# Paracoccidioides brasiliensis PADG_07803, 60S ribosomal protein L12 [C1GKL7]

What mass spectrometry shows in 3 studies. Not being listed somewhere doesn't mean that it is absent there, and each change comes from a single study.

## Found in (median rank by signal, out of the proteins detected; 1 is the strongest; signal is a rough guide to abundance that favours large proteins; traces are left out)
* cultured cells | no. 130 of 1000 (2 studies, 110 to 150)
* yeast cells | no. 150 of 1200 (1 study)

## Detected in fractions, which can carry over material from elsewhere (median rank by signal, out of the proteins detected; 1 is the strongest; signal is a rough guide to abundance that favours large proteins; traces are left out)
* cultured cells, extracellular vesicles | no. 85 of 660 (1 study)